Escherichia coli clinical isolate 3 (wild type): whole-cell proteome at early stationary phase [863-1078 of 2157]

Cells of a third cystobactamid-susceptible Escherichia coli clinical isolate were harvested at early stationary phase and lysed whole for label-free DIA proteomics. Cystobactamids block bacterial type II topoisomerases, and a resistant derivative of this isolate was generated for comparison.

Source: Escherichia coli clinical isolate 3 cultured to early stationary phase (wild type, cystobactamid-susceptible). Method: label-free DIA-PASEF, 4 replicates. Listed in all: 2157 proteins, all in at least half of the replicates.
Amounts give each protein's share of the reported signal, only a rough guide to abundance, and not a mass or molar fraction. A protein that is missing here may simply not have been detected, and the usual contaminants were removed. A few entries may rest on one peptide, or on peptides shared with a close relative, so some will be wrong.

rank,symbol,name,abundance (%)
863,ybeD,UPF0250 protein YbeD,0.016
864,yhjG,AsmA family protein YhjG,0.015
865,ddlA,D-alanine--D-alanine ligase A,0.015
866,sbcB,Exodeoxyribonuclease I,0.015
867,mutS,DNA mismatch repair protein MutS,0.015
868,mppA,Periplasmic murein peptide-binding protein MppA,0.015
869,ispB,Octaprenyl diphosphate synthase,0.015
870,cca,Multifunctional CCA protein,0.015
871,gloA,Lactoylglutathione lyase,0.015
872,rph,Truncated inactive ribonuclease PH,0.015
873,clcA,H(+)/Cl(-) exchange transporter ClcA,0.015
874,yebF,Protein YebF,0.015
875,topB,DNA topoisomerase 3,0.015
876,dhaM,"PEP-dependent dihydroxyacetone kinase, phosphoryl donor subunit DhaM",0.015
877,selB,Selenocysteine-specific elongation factor,0.015
878,tdcE,PFL-like enzyme TdcE,0.015
879,yjdM,Protein YjdM,0.015
880,yciE,Protein YciE,0.015
881,thrB,Homoserine kinase,0.015
882,yadG,Uncharacterized ABC transporter ATP-binding protein YadG,0.015
883,tdcG,L-serine dehydratase TdcG,0.015
884,ychF,Ribosome-binding ATPase YchF,0.015
885,raiA,Ribosome-associated inhibitor A,0.015
886,ppsR,Phosphoenolpyruvate synthase regulatory protein,0.015
887,ykgM,Large ribosomal subunit protein bL31B,0.015
888,gltB,Glutamate synthase [NADPH] large chain,0.015
889,truD,tRNA pseudouridine synthase D,0.015
890,rlmM,Ribosomal RNA large subunit methyltransferase M,0.015
891,lpoA,Penicillin-binding protein activator LpoA,0.014
892,guaD,Guanine deaminase,0.014
893,ratA,Ribosome association toxin RatA,0.014
894,mlaD,Intermembrane phospholipid transport system binding protein MlaD,0.014
895,yjaG,Uncharacterized protein YjaG,0.014
896,nrdR,Transcriptional repressor NrdR,0.014
897,waaC,Lipopolysaccharide heptosyltransferase 1,0.014
898,yqjI,Transcriptional regulator YqjI,0.014
899,ais,Lipopolysaccharide core heptose(II)-phosphate phosphatase,0.014
900,pspA,Phage shock protein A,0.014
901,waaY,Lipopolysaccharide core heptose(II) kinase WaaY,0.014
902,bamB,Outer membrane protein assembly factor BamB,0.014
903,tsaD,tRNA N6-adenosine threonylcarbamoyltransferase,0.014
904,bsmA,Lipoprotein BsmA,0.014
905,kefF,Glutathione-regulated potassium-efflux system ancillary protein KefF,0.014
906,yafJ,Putative glutamine amidotransferase YafJ,0.014
907,yibF,Uncharacterized GST-like protein YibF,0.014
908,yciA,Acyl-CoA thioester hydrolase YciA,0.014
909,agp,Glucose-1-phosphatase,0.014
910,emtA,Endo-type membrane-bound lytic murein transglycosylase A,0.014
911,pheA,Bifunctional chorismate mutase/prephenate dehydratase,0.014
912,fucO,Lactaldehyde reductase,0.014
913,helD,DNA helicase IV,0.014
914,epmA,Elongation factor P--(R)-beta-lysine ligase,0.014
915,sdaC,Serine transporter SdaC,0.014
916,ydgA,Protein YdgA,0.014
917,lapB,Lipopolysaccharide assembly protein B,0.014
918,trkA,Trk system potassium uptake protein TrkA,0.014
919,ahr,Aldehyde reductase Ahr,0.014
920,modE,DNA-binding transcriptional dual regulator ModE,0.014
921,artP,Arginine transport ATP-binding protein ArtP,0.014
922,iaaA,Isoaspartyl peptidase,0.014
923,ydiJ,D-2-hydroxyglutarate dehydrogenase,0.014
924,frlR,Probable fructoselysine utilization operon transcriptional repressor,0.014
925,uvrD,DNA helicase II,0.014
926,ynjE,Thiosulfate sulfurtransferase YnjE,0.014
927,rluB,Ribosomal large subunit pseudouridine synthase B,0.014
928,crp,DNA-binding transcriptional dual regulator CRP,0.014
929,serA,D-3-phosphoglycerate dehydrogenase,0.014
930,gsiA,Glutathione import ATP-binding protein GsiA,0.014
931,ilvY,HTH-type transcriptional regulator IlvY,0.014
932,waaF,Lipopolysaccharide heptosyltransferase 2,0.014
933,malK,Maltose/maltodextrin import ATP-binding protein MalK,0.014
934,cysP,Thiosulfate-binding protein,0.013
935,lepB,Signal peptidase I,0.013
936,bglX,Periplasmic beta-glucosidase,0.013
937,amiA,N-acetylmuramoyl-L-alanine amidase AmiA,0.013
938,surA,Chaperone SurA,0.013
939,yhdE,dTTP/UTP pyrophosphatase,0.013
940,tsx,Nucleoside-specific channel-forming protein Tsx,0.013
941,glnH,Glutamine-binding periplasmic protein,0.013
942,gshA,Glutamate--cysteine ligase,0.013
943,pcnB,Poly(A) polymerase I,0.013
944,envZ,Sensor histidine kinase EnvZ,0.013
945,nikA,Nickel-binding periplasmic protein,0.013
946,bamA,Outer membrane protein assembly factor BamA,0.013
947,mazG,Nucleoside triphosphate pyrophosphohydrolase,0.013
948,glgA,Glycogen synthase,0.013
949,rseB,Sigma-E factor regulatory protein RseB,0.013
950,ybdG,Mechanosensing system component YbdG,0.013
951,asmA,Protein AsmA,0.013
952,tauB,Taurine import ATP-binding protein TauB,0.013
953,rluE,Ribosomal large subunit pseudouridine synthase E,0.013
954,ecpC,Probable outer membrane usher protein EcpC,0.013
955,yecA,Uncharacterized protein YecA,0.013
956,fsr,Fosmidomycin resistance protein,0.013
957,dgkA,Diacylglycerol kinase,0.013
958,betB,Betaine aldehyde dehydrogenase,0.013
959,tcyN,L-cystine transport system ATP-binding protein TcyN,0.013
960,yigB,5-amino-6-(5-phospho-D-ribitylamino)uracil phosphatase YigB,0.013
961,slyX,Protein SlyX,0.013
962,glpB,Anaerobic glycerol-3-phosphate dehydrogenase subunit B,0.013
963,dnaG,DNA primase,0.013
964,pabB,Aminodeoxychorismate synthase component 1,0.013
965,yodC,Uncharacterized protein YodC,0.013
966,rsmI,Ribosomal RNA small subunit methyltransferase I,0.013
967,tatB,Sec-independent protein translocase protein TatB,0.012
968,ygeR,Uncharacterized lipoprotein YgeR,0.012
969,ybgS,Uncharacterized protein YbgS,0.012
970,rsmE,Ribosomal RNA small subunit methyltransferase E,0.012
971,yajL,Protein/nucleic acid deglycase 3,0.012
972,fnr,Fumarate and nitrate reduction regulatory protein,0.012
973,yjcE,Uncharacterized Na(+)/H(+) exchanger YjcE,0.012
974,nhaR,Transcriptional activator protein NhaR,0.012
975,yieP,Uncharacterized HTH-type transcriptional regulator YieP,0.012
976,fecB,Fe(3+) dicitrate-binding periplasmic protein FecB,0.012
977,speD,S-adenosylmethionine decarboxylase proenzyme,0.012
978,prfA,Peptide chain release factor RF1,0.012
979,rclA,Probable pyridine nucleotide-disulfide oxidoreductase RclA,0.012
980,cysJ,Sulfite reductase [NADPH] flavoprotein alpha-component,0.012
981,folX,Dihydroneopterin triphosphate 2'-epimerase,0.012
982,pssA,CDP-diacylglycerol--serine O-phosphatidyltransferase PssA,0.012
983,dsbC,Thiol:disulfide interchange protein DsbC,0.012
984,yccX,Acylphosphatase,0.012
985,flgM,Negative regulator of flagellin synthesis,0.012
986,degP,Periplasmic serine endoprotease DegP,0.012
987,ftsI,"Peptidoglycan D,D-transpeptidase FtsI",0.012
988,fruB,Multiphosphoryl transfer protein,0.012
989,rluC,Ribosomal large subunit pseudouridine synthase C,0.012
990,lolC,Lipoprotein-releasing system transmembrane protein LolC,0.012
991,erpA,Iron-sulfur cluster insertion protein ErpA,0.012
992,ptsP,Phosphoenolpyruvate-dependent phosphotransferase system,0.012
993,yoaE,UPF0053 inner membrane protein YoaE,0.012
994,tldD,Metalloprotease TldD,0.012
995,tolB,Tol-Pal system protein TolB,0.012
996,galE,UDP-glucose 4-epimerase,0.012
997,yniA,Probable ketoamine kinase YniA,0.012
998,hpt,Hypoxanthine phosphoribosyltransferase,0.012
999,ilvD,Dihydroxy-acid dehydratase,0.012
1000,dacC,D-alanyl-D-alanine carboxypeptidase DacC,0.012
1001,tag,DNA-3-methyladenine glycosylase 1,0.012
1002,yjeI,Uncharacterized protein YjeI,0.012
1003,secE,Protein translocase subunit SecE,0.012
1004,phoB,Phosphate regulon transcriptional regulatory protein PhoB,0.012
1005,rnk,Regulator of nucleoside diphosphate kinase,0.012
1006,ilvE,Branched-chain-amino-acid aminotransferase,0.011
1007,murE,"UDP-N-acetylmuramoyl-L-alanyl-D-glutamate--2,6-diaminopimelate ligase",0.011
1008,glcF,Glycolate oxidase iron-sulfur subunit,0.011
1009,ydgJ,Uncharacterized oxidoreductase YdgJ,0.011
1010,rhlE,ATP-dependent RNA helicase RhlE,0.011
1011,rsxC,Ion-translocating oxidoreductase complex subunit C,0.011
1012,caiA,Crotonobetainyl-CoA reductase,0.011
1013,proB,Glutamate 5-kinase,0.011
1014,entB,Enterobactin synthase component B,0.011
1015,fucU,L-fucose mutarotase,0.011
1016,ygbI,Uncharacterized HTH-type transcriptional regulator YgbI,0.011
1017,nanA,N-acetylneuraminate lyase,0.011
1018,dnaC,Replicative helicase loader DnaC,0.011
1019,hycH,Formate hydrogenlyase maturation protein HycH,0.011
1020,yhjB,Putative HTH-type transcriptional regulator YhjB,0.011
1021,ybeL,Uncharacterized protein YbeL,0.011
1022,nemA,N-ethylmaleimide reductase,0.011
1023,ybiV,Sugar phosphatase YbiV,0.011
1024,tyrR,HTH-type transcriptional regulatory protein TyrR,0.011
1025,rdgC,Recombination-associated protein RdgC,0.011
1026,nusG,Transcription termination/antitermination protein NusG,0.011
1027,fetA,Probable iron export ATP-binding protein FetA,0.011
1028,yaiL,Uncharacterized protein YaiL,0.011
1029,nnr,Bifunctional NAD(P)H-hydrate repair enzyme Nnr,0.011
1030,artI,Putative ABC transporter arginine-binding protein 2,0.011
1031,cysH,Phosphoadenosine 5'-phosphosulfate reductase,0.011
1032,purR,HTH-type transcriptional repressor PurR,0.011
1033,minC,Septum site-determining protein MinC,0.011
1034,trmJ,tRNA (cytidine/uridine-2'-O-)-methyltransferase TrmJ,0.011
1035,sad,Succinate semialdehyde dehydrogenase [NAD(P)+] Sad,0.011
1036,ycjX,Ras-like GTPase YcjX,0.011
1037,uhpA,Transcriptional regulatory protein UhpA,0.011
1038,mnmA,tRNA-specific 2-thiouridylase MnmA,0.011
1039,ycjD,Uncharacterized protein YcjD,0.011
1040,etp,Low molecular weight protein-tyrosine-phosphatase Etp,0.011
1041,dhaL,"PEP-dependent dihydroxyacetone kinase, ADP-binding subunit DhaL",0.011
1042,eco,Ecotin,0.011
1043,yafV,Omega-amidase YafV,0.011
1044,argP,HTH-type transcriptional regulator ArgP,0.011
1045,mutL,DNA mismatch repair protein MutL,0.011
1046,purU,Formyltetrahydrofolate deformylase,0.011
1047,fkpA,FKBP-type peptidyl-prolyl cis-trans isomerase FkpA,0.011
1048,hybA,Hydrogenase-2 operon protein HybA,0.011
1049,alr,"Alanine racemase, biosynthetic",0.011
1050,rbsR,Ribose operon repressor,0.011
1051,recD,RecBCD enzyme subunit RecD,0.011
1052,ymdB,O-acetyl-ADP-ribose deacetylase,0.011
1053,xylF,D-xylose-binding periplasmic protein,0.011
1054,zntR,HTH-type transcriptional regulator ZntR,0.01
1055,hexR,HTH-type transcriptional regulator HexR,0.01
1056,sufS,Cysteine desulfurase,0.01
1057,lysS,Lysine--tRNA ligase,0.01
1058,aroP,Aromatic amino acid transport protein AroP,0.01
1059,hxpB,Hexitol phosphatase B,0.01
1060,pspC,Phage shock protein C,0.01
1061,mak,Fructokinase,0.01
1062,rpoN,RNA polymerase sigma-54 factor,0.01
1063,yqiA,Esterase YqiA,0.01
1064,melA,Alpha-galactosidase,0.01
1065,prmB,Ribosomal protein uL3 glutamine methyltransferase,0.01
1066,apbE,FAD:protein FMN transferase,0.01
1067,ykgG,Uncharacterized protein YkgG,0.01
1068,ravA,Regulatory ATPase RavA,0.01
1069,ftsB,Cell division protein FtsB,0.01
1070,ascG,HTH-type transcriptional regulator AscG,0.01
1071,ygiB,UPF0441 protein YgiB,0.01
1072,glnD,Bifunctional uridylyltransferase/uridylyl-removing enzyme,0.01
1073,nanR,HTH-type transcriptional repressor NanR,0.01
1074,lptC,Lipopolysaccharide export system protein LptC,0.01
1075,bcsB,Cyclic di-GMP-binding protein,0.01
1076,purL,Phosphoribosylformylglycinamidine synthase,0.01
1077,sapA,Probable ABC transporter periplasmic-binding protein SapA,0.01
1078,tdcC,Threonine/serine transporter TdcC,0.01